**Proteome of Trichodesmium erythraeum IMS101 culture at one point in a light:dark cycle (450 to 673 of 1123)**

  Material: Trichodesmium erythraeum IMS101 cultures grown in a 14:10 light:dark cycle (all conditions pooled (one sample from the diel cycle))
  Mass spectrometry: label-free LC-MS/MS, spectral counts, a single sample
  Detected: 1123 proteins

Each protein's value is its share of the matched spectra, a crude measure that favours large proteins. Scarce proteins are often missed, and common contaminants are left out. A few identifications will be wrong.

450. 638106280 Tery_1047 AAA ATPase, central region; 0.046%
451. 638107217 Tery_2109 AMP-dependent synthetase and ligase; 0.046%
452. 638109612 Tery_4761 MscS Mechanosensitive ion channel; 0.046%
453. 638107173 Tery_2062 FAD-dependent pyridine nucleotide-disulphide oxidoreductase; 0.046%
454. 638106330 Tery_1104 hypothetical protein; 0.046%
455. 638107565 Tery_2483 photosystem antenna protein-like; 0.046%
456. 638109272 Tery_4387 hypothetical protein; 0.046%
457. 638109060 Tery_4160 daunorubicin resistance ABC transporter ATPase subunit; 0.046%
458. 638108079 Tery_3051 hypothetical protein; 0.046%
459. 638106506 Tery_1323 arcB ornithine carbamoyltransferase (EC 2.1.3.3); 0.046%
460. 638108774 Tery_3842 Redoxin; 0.046%
461. 638108608 Tery_3661 FAD-dependent pyridine nucleotide-disulphide oxidoreductase; 0.046%
462. 638108072 Tery_3042 dxs 1-deoxy-D-xylulose-5-phosphate synthase (EC 2.2.1.7); 0.046%
463. 638107615 Tery_2539 heme utilization protein HuvX; 0.043%
464. 638108015 Tery_2977 3-dehydroquinate synthase (EC 4.2.3.4); 0.043%
465. 638108863 Tery_3943 periplasmic binding protein; 0.043%
466. 638106946 Tery_1824 protein of unknown function DUF1499; 0.043%
467. 638106722 Tery_1579 ndhA NADH dehydrogenase subunit H (EC 1.6.5.3); 0.043%
468. 638108022 Tery_2987 rplQ LSU ribosomal protein L17P; 0.043%
469. 638109499 Tery_4630 NAD-dependent epimerase/dehydratase; 0.043%
470. 638107407 Tery_2310 carA carbamoyl-phosphate synthase small subunit; 0.043%
471. 638105727 Tery_0402 map methionine aminopeptidase, type I (EC 3.4.11.18); 0.043%
472. 638108739 Tery_3805 kaiC circadian clock protein KaiC; 0.043%
473. 638108239 Tery_3242 rpmA LSU ribosomal protein L27P; 0.043%
474. 638107140 Tery_2023 transcriptional regulator, Crp/Fnr family; 0.043%
475. 638109464 Tery_4591 PAP fibrillin; 0.043%
476. 638106875 Tery_1751 dnaJ chaperone protein DnaJ; 0.043%
477. 638108610 Tery_3663 alpha/beta hydrolase fold; 0.043%
478. 638108912 Tery_3997 hypothetical protein; 0.043%
479. 638106303 Tery_1073 methionine synthase (B12-dependent) (EC 2.1.1.13); 0.043%
480. 638106110 Tery_0836 ppc Phosphoenolpyruvate carboxylase, type 1 (EC 4.1.1.31); 0.043%
481. 638106984 Tery_1863 RNA-binding region RNP-1; 0.039%
482. 638105808 Tery_0493 hypothetical protein; 0.039%
483. 638106029 Tery_0738 ftsY signal recognition particle-docking protein FtsY; 0.039%
484. 638107312 Tery_2210 phycobilisome core-membrane linker protein; 0.039%
485. 638109546 Tery_4685 cob(I)yrinic acid a,c-diamide adenosyltransferase (EC 2.5.1.17); 0.039%
486. 638109440 Tery_4567 homoserine dehydrogenase (EC 1.1.1.3); 0.039%
487. 638107063 Tery_1943 hypothetical protein; 0.039%
488. 638106928 Tery_1806 metG methionyl-tRNA synthetase (EC 6.1.1.10); 0.039%
489. 638106610 Tery_1457 thrS Ser-tRNA(Thr) hydrolase (EC 3.1.1.-)/threonyl-tRNA synthetase (EC 6.1.1.3); 0.039%
490. 638106527 Tery_1352 cyclic nucleotide-regulated ABC bacteriocin/lantibiotic exporters; 0.039%
491. 638109804 Tery_4993 phosphonate ABC transporter, periplasmic phosphonate-binding protein; 0.039%
492. 638105415 Tery_0045 (1->4)-alpha-D-glucan branching enzyme; 0.039%
493. 638108928 Tery_4018 hypothetical protein; 0.039%
494. 638105512 Tery_0164 photosystem II oxygen evolving complex protein PsbP; 0.039%
495. 638105618 Tery_0278 cytochrome c oxidase, subunit II; 0.039%
496. 638106390 Tery_1168 thf1 hypothetical protein; 0.039%
497. 638106391 Tery_1169 hypothetical protein; 0.039%
498. 638106521 Tery_1344 dTDP-4-dehydrorhamnose reductase (EC 1.1.1.133); 0.039%
499. 638107767 Tery_2704 peptidyl-prolyl cis-trans isomerase, cyclophilin type; 0.039%
500. 638108033 Tery_2998 rplF LSU ribosomal protein L6P; 0.039%
501. 638108633 Tery_3686 mtnP methylthioadenosine phosphorylase (EC 2.4.2.28); 0.039%
502. 638108849 Tery_3927 short-chain dehydrogenase/reductase SDR; 0.039%
503. 638107561 Tery_2478 Protein splicing site; 0.039%
504. 638108444 Tery_3470 Hemolysin-type calcium-binding region; 0.039%
505. 638107557 Tery_2474 succinate dehydrogenase subunit A (EC 1.3.5.1); 0.039%
506. 638109399 Tery_4518 C-terminal processing peptidase-2. Serine peptidase. MEROPS family S41A; 0.039%
507. 638107040 Tery_1919 flavin reductase-like, FMN-binding; 0.039%
508. 638109264 Tery_4377 hypothetical protein; 0.039%
509. 638106386 Tery_1164 hypothetical protein; 0.039%
510. 638107420 Tery_2325 gvpA gas vesicle protein GVPa; 0.039%
511. 638107566 Tery_2484 photosystem antenna protein-like; 0.039%
512. 638108456 Tery_3482 pheS phenylalanyl-tRNA synthetase, alpha subunit (EC 6.1.1.20); 0.039%
513. 638106389 Tery_1167 anti-sigma-factor antagonist; 0.039%
514. 638106186 Tery_0930 infC bacterial translation initiation factor 3 (bIF-3); 0.039%
515. 638106894 Tery_1769 fmt methionyl-tRNA formyltransferase (EC 2.1.2.9); 0.039%
516. 638109013 Tery_4112 pentapeptide repeat; 0.039%
517. 638108923 Tery_4011 three-step phytoene desaturase (EC 1.3.99.28)/zeta-carotene desaturase (EC 1.3.99.26); 0.036%
518. 638108707 Tery_3770 hypothetical protein; 0.036%
519. 638105882 Tery_0577 hisS ATP phosphoribosyltransferase regulatory subunit (EC 2.4.2.17); 0.036%
520. 638109486 Tery_4616 folE GTP cyclohydrolase I (EC 3.5.4.16); 0.036%
521. 638105852; 0.036%
522. 638109243 Tery_4355 Iron-regulated ABC transporter membrane component SufB; 0.036%
523. 638109097 Tery_4198 RNA-binding S4; 0.036%
524. 638109035 Tery_4134 aminotransferase, class V; 0.036%
525. 638107667 Tery_2596 purL phosphoribosylformylglycinamidine synthase subunit II (EC 6.3.5.3); 0.036%
526. 638105701 Tery_0373 hypothetical protein; 0.036%
527. 638106179 Tery_0920 anti-sigma-factor antagonist; 0.036%
528. 638107022 Tery_1902 response regulator receiver protein; 0.036%
529. 638107936 Tery_2890 hypothetical protein; 0.036%
530. 638108540 Tery_3572 hypothetical protein; 0.036%
531. 638109831 Tery_5022 4-carboxymuconolactone decarboxylase (EC 4.1.1.44); 0.036%
532. 638107278 Tery_2173 2-methyl-6-solanesyl-1,4-benzoquinol methyltransferase (EC 2.1.1.-); 0.036%
533. 638107941 Tery_2897 protein of unknown function DUF1400; 0.036%
534. 638108185 Tery_3177 murA UDP-N-acetylglucosamine 1-carboxyvinyltransferase (EC 2.5.1.7); 0.036%
535. 638106028 Tery_0737 nusB NusB antitermination factor; 0.036%
536. 638106501 Tery_1314 biotin carboxyl carrier protein; 0.036%
537. 638106105 Tery_0830 hypothetical protein; 0.036%
538. 638105561 Tery_0216 transcriptional regulator, AbrB family; 0.036%
539. 638109556 Tery_4696 glycine cleavage T protein (aminomethyl transferase); 0.036%
540. 638109493 Tery_4624 Alpha-glucosidase; 0.036%
541. 638108496 Tery_3523 serS seryl-tRNA synthetase (EC 6.1.1.11); 0.036%
542. 638108014 Tery_2976 Caffeoyl-CoA O-methyltransferase; 0.036%
543. 638107830 Tery_2771 translation elongation factor 2 (EF-2/EF-G); 0.036%
544. 638107486 Tery_2395 Tetratricopeptide TPR_2; 0.036%
545. 638108017 Tery_2982 prfA bacterial peptide chain release factor 1 (bRF-1); 0.036%
546. 638105556 Tery_0211 hypothetical protein; 0.036%
547. 638109590 Tery_4732 ribonuclease H; 0.036%
548. 638107693 Tery_2624 peptidase C14, caspase catalytic subunit p20; 0.036%
549. 638107676 Tery_2607 DSBA oxidoreductase; 0.036%
550. 638106079 Tery_0801 glucose-binding protein/galactose-binding protein; 0.036%
551. 638108473 Tery_3499 ndhJ NADH dehydrogenase subunit C (EC 1.6.5.3); 0.036%
552. 638106522 Tery_1346 dTDP-4-dehydrorhamnose 3,5-epimerase (EC 5.1.3.13); 0.032%
553. 638106247 Tery_1009 TPR repeat; 0.032%
554. 638108162 Tery_3152 hypothetical protein; 0.032%
555. 638108294 Tery_3306 IMP dehydrogenase subunit; 0.032%
556. 638107235 Tery_2129 pentapeptide repeat; 0.032%
557. 638107366 Tery_2265 C-methyltransferase; 0.032%
558. 638109877 Tery_5077 secD protein-export membrane protein SecD; 0.032%
559. 638109841 Tery_5032 gcvH glycine cleavage system H protein; 0.032%
560. 638107633 Tery_2559 flavodoxin; 0.032%
561. 638108749 Tery_3815 hypothetical protein; 0.032%
562. 638108042 Tery_3007 rplV LSU ribosomal protein L22P; 0.032%
563. 638108385 Tery_3401 hypothetical protein; 0.032%
564. 638108913 Tery_3998 hypothetical protein; 0.032%
565. 638108038 Tery_3003 rpsQ SSU ribosomal protein S17P; 0.032%
566. 638109569 Tery_4709 hypothetical protein; 0.032%
567. 638107452 Tery_2359 hypothetical protein; 0.032%
568. 638107376 Tery_2275 proA glutamate-5-semialdehyde dehydrogenase (EC 1.2.1.41); 0.032%
569. 638106173 Tery_0913 oxidoreductase-like; 0.032%
570. 638106638 Tery_1487 hypothetical protein; 0.032%
571. 638106920 Tery_1796 Patatin; 0.032%
572. 638107549 Tery_2464 thiC hydroxymethylpyrimidine synthase; 0.032%
573. 638107603 Tery_2524 glycosyl transferase, group 1; 0.032%
574. 638108119 Tery_3106 hypothetical protein; 0.032%
575. 638108121 Tery_3108 hypothetical protein; 0.032%
576. 638109823 Tery_5014 serine phosphatase; 0.032%
577. 638109324 Tery_4441 Methyltransferase type 11; 0.032%
578. 638108924 Tery_4012 dnaK chaperone protein DnaK; 0.032%
579. 638106832 Tery_1703 Carbamoyltransferase; 0.032%
580. 638106751 Tery_1609 type II and III secretion system protein; 0.032%
581. 638108390 Tery_3406 SSS sodium solute transporter superfamily; 0.032%
582. 638109081 Tery_4181 SPFH domain, Band 7 family protein; 0.032%
583. 638106503 Tery_1318 proS prolyl-tRNA synthetase (EC 6.1.1.15); 0.032%
584. 638109010 Tery_4109 glycine betaine/L-proline ABC transporter, ATPase subunit; 0.032%
585. 638108757 Tery_3823 hypothetical protein; 0.032%
586. 638108474 Tery_3500 ndhK NADH dehydrogenase subunit B (EC 1.6.5.3); 0.032%
587. 638108228 Tery_3229 lipolytic enzyme, G-D-S-L; 0.032%
588. 638106526 Tery_1351 Chromosome segregation ATPase-like protein; 0.032%
589. 638105648 Tery_0314 band 7 protein; 0.032%
590. 638106731 Tery_1589 fni isopentenyl-diphosphate delta-isomerase (EC 5.3.3.2); 0.032%
591. 638105676 Tery_0347 CO2 hydration protein; 0.032%
592. 638105928 Tery_0626 Tetratricopeptide TPR_2; 0.032%
593. 638106676 Tery_1532 chlL ferredoxin protochlorophyllide reductase subunit L (EC 1.3.7.7); 0.028%
594. 638107044 Tery_1923 cysC adenylylsulfate kinase (EC 2.7.1.25); 0.028%
595. 638107461 Tery_2368 von Willebrand factor, type A; 0.028%
596. 638105753 Tery_0435 apt adenine phosphoribosyltransferase (EC 2.4.2.7); 0.028%
597. 638107575 Tery_2494 signal peptide peptidase A. Serine peptidase. MEROPS family S49; 0.028%
598. 638107913 Tery_2864 Thioredoxin domain; 0.028%
599. 638105888 Tery_0584 clpX ATP-dependent Clp protease ATP-binding subunit ClpX (EC 3.4.21.92); 0.028%
600. 638105505 Tery_0157 Trans-hexaprenyltranstransferase; 0.028%
601. 638108268 Tery_3274 glyceraldehyde-3-phosphate dehydrogenase (NAD+) (EC 1.2.1.12); 0.028%
602. 638105846 Tery_0535 6-phosphogluconolactonase (EC 3.1.1.31); 0.028%
603. 638106167 Tery_0907 guaA GMP synthase (glutamine-hydrolyzing) (EC 6.3.5.2); 0.028%
604. 638106370 Tery_1147 hypothetical protein; 0.028%
605. 638106544 Tery_1371 peptidase S9, prolyl oligopeptidase active site region; 0.028%
606. 638106637 Tery_1486 hypothetical protein; 0.028%
607. 638107809 Tery_2750 succinyl-CoA synthetase (ADP-forming) beta subunit (EC 6.2.1.5); 0.028%
608. 638108685 Tery_3743 hypothetical protein; 0.028%
609. 638108029 Tery_2994 secY protein translocase subunit secY/sec61 alpha; 0.028%
610. 638109828; 0.028%
611. 638108304 Tery_3319 fabZ 3-hydroxyacyl-[acyl-carrier-protein] dehydratase (EC 4.2.1.-); 0.028%
612. 638108530 Tery_3562 nitroreductase; 0.028%
613. 638106047 Tery_0758 hisS histidyl-tRNA synthetase (EC 6.1.1.21); 0.028%
614. 638107011 Tery_1890 Integrin, beta chain-like; 0.028%
615. 638107701 Tery_2632 putative signal transduction protein with Nacht domain; 0.028%
616. 638108236 Tery_3239 Tetratricopeptide TPR_2; 0.028%
617. 638108427 Tery_3451 ribosomal protein PSRP-3/Ycf65; 0.028%
618. 638108032 Tery_2997 rplR LSU ribosomal protein L18P; 0.028%
619. 638107931 Tery_2883 ndhM NADH dehydrogenase I subunit M; 0.028%
620. 638107291 Tery_2188 hypothetical protein; 0.028%
621. 638106919 Tery_1795 short-chain dehydrogenase/reductase SDR; 0.028%
622. 638106369 Tery_1146 hypothetical protein; 0.028%
623. 638105984 Tery_0687 dihydroneopterin aldolase; 0.028%
624. 638106263 Tery_1027 cobalamin biosynthesis protein CobW; 0.028%
625. 638105579 Tery_0235 alkyl hydroperoxide reductase/ Thiol specific antioxidant/ Mal allergen; 0.028%
626. 638105396 Tery_0018 Rho termination factor-like; 0.028%
627. 638105911 Tery_0607 Tetratricopeptide TPR_2; 0.028%
628. 638106000 Tery_0706 putative secreted protein; 0.028%
629. 638106886 Tery_1762 lycopene cyclase CruA; 0.028%
630. 638107448 Tery_2355 protein of unknown function DUF181; 0.028%
631. 638107729 Tery_2662 competence/damage-inducible protein cinA; 0.028%
632. 638107832 Tery_2773 peptidase M16-like; 0.028%
633. 638107851 Tery_2799 panC/cmk cytidylate kinase (EC 2.7.4.14)/pantothenate synthetase (EC 6.3.2.1); 0.028%
634. 638107874 Tery_2822 protein of unknown function DUF187; 0.028%
635. 638109021 Tery_4120 hypothetical protein; 0.028%
636. 638109380 Tery_4497 Na-Ca exchanger/integrin-beta4; 0.028%
637. 638109388 Tery_4505 outer membrane efflux protein; 0.028%
638. 638109749 Tery_4937 rpaA two component transcriptional regulator, winged helix family; 0.028%
639. 638109375 Tery_4493 trpA tryptophan synthase, alpha chain (EC 4.2.1.20); 0.028%
640. 638109177 Tery_4286 pentapeptide repeat; 0.028%
641. 638108869 Tery_3950 TPR repeat; 0.028%
642. 638109203 Tery_4313 hemH ferrochelatase (EC 4.99.1.1); 0.028%
643. 638105931 Tery_0629 hypothetical protein; 0.028%
644. 638108178 Tery_3169 trpC indole-3-glycerol phosphate synthase (EC 4.1.1.48); 0.028%
645. 638107108 Tery_1991 Methyltransferase type 11; 0.028%
646. 638109284 Tery_4400 protein of unknown function DUF218; 0.028%
647. 638107815 Tery_2756 aldo/keto reductase; 0.028%
648. 638107568 Tery_2486 Phycobilisome linker polypeptide; 0.028%
649. 638107109 Tery_1992 hypothetical protein; 0.028%
650. 638107890 Tery_2840 Alcohol dehydrogenase, zinc-binding; 0.028%
651. 638106995 Tery_1874 cell surface protein; 0.028%
652. 638106289 Tery_1057 sulphate transporter; 0.028%
653. 638106286 Tery_1054 S-layer-like region; 0.025%
654. 638106509 Tery_1328 fumC fumarase, class II (EC 4.2.1.2); 0.025%
655. 638107584 Tery_2503 Carboxymethylenebutenolidase; 0.025%
656. 638106249 Tery_1011 gpmI phosphoglycerate mutase (EC 5.4.2.1); 0.025%
657. 638106212 Tery_0968 accA acetyl-CoA carboxylase carboxyltransferase subunit alpha; 0.025%
658. 638105900; 0.025%
659. 638106671 Tery_1525 hypothetical protein; 0.025%
660. 638105985 Tery_0688 2-amino-4-hydroxy-6- hydroxymethyldihydropteridine pyrophosphokinase; 0.025%
661. 638106347 Tery_1124 NUDIX hydrolase; 0.025%
662. 638106359 Tery_1136 petD cytochrome b/b6-like; 0.025%
663. 638106387 Tery_1165 protein of unknown function DUF59; 0.025%
664. 638106681 Tery_1537 glucose-1-phosphate thymidyltransferase; 0.025%
665. 638106608 Tery_1455 plasmid stabilization system; 0.025%
666. 638107323 Tery_2221 thiG thiazole-phosphate synthase; 0.025%
667. 638108674 Tery_3731 hisA 1-(5-phosphoribosyl)-5-[(5-phosphoribosylamino)methylideneamino] imidazole-4-carboxamide isomerase (EC 5.3.1.16); 0.025%
668. 638108039 Tery_3004 rpmC LSU ribosomal protein L29P; 0.025%
669. 638108457 Tery_3483 hypothetical protein; 0.025%
670. 638108513 Tery_3542 hypothetical protein; 0.025%
671. 638107004 Tery_1883 TPR repeat; 0.025%
672. 638108687 Tery_3745 precorrin-8X methylmutase (EC 5.4.1.2); 0.025%
673. 638108920 Tery_4005 RNA-binding region RNP-1; 0.025%